Slc1a3 Excitatory amino acid transporter 1, Rattus norvegicus

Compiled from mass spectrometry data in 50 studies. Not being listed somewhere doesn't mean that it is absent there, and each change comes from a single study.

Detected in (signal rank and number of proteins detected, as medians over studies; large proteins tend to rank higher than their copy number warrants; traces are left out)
medial amygdala — rank 60 of 4500 (1 study)
cerebellum molecular layer — rank 91 of 5100 (1 study)
retina — rank 71 of 690 (1 study)
brain — rank 160 of 3200 (9 studies, middle half 120 to 250)
neocortex — rank 170 of 3300 (1 study)
cerebellar white matter — rank 220 of 4900 (1 study)
spinal dorsal horn — rank 140 of 1700 (1 study)
hippocampus — rank 250 of 4200 (10 studies, middle half 200 to 370)
cortical neurons — rank 300 of 3300 (2 studies, 260 to 350)
lateral septum — rank 330 of 3800 (1 study)
cochlea — rank 350 of 2000 (1 study)
frontal cortex — rank 630 of 5800 (2 studies, 200 to 1100)
spinal cord — rank 630 of 5500 (4 studies, 360 to 1500)
neurointermediate lobe of pituitary — rank 1400 of 7400 (2 studies, 1400 to 1500)
ependymal cells — rank 650 of 1100 (1 study)
nucleus accumbens — rank 1600 of 5900 (2 studies, 130 to 3100)
trigeminal ganglion — rank 2100 of 4800 (1 study)
oligodendrocyte precursor cells — rank 2200 of 3400 (1 study)
cardiomyocytes — rank 2400 of 4200 (2 studies, 1900 to 3000)
submandibular gland — rank 3000 of 4700 (1 study)
bone marrow mesenchymal stromal cells — rank 5000 of 7300 (1 study)

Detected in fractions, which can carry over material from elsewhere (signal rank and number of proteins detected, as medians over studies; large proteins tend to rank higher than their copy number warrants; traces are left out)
hippocampus, synaptosomes — rank 46 of 2100 (1 study)
cortical neurons, cell surface — rank 30 of 830 (1 study)
striatum, membranes — rank 110 of 2400 (1 study)
hippocampus, synaptoneurosomes — rank 240 of 3800 (1 study)
frontal cortex, synaptosomes — rank 850 of 6700 (1 study)

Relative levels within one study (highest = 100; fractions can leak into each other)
brain 100, testis 1

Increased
3 days of differentiation vs undifferentiated myoblasts [membrane-enriched fraction of rat L6 myoblast cell line differentiated into myotubes]: 1.6× (n=3)
7-day myotubes vs undifferentiated myoblasts [membrane-enriched fraction of rat L6 myoblast cell line differentiated into myotubes]: 2.4× (n=3)

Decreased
angiotumoroid (tumor cells plus microvascular fragments) vs microvascular fragment spheroid [angiotumoroids of primary rat breast tumor cells co-cultured with adipose-derived microvascular fragments in low-attachment culture vs spheroids of rat adipose-derived microvascular fragments grown in low-attachment culture]: 1.8× (n=4)

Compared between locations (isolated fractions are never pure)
synaptic vesicle fraction vs synaptosome fraction [Rattus norvegicus brain]: 19× lower (n=3)
brain vs liver [Rattus norvegicus]: quantified only in brain (n=3)
liver vs brain [Rattus norvegicus]: quantified only in brain (n=8, technical repeats)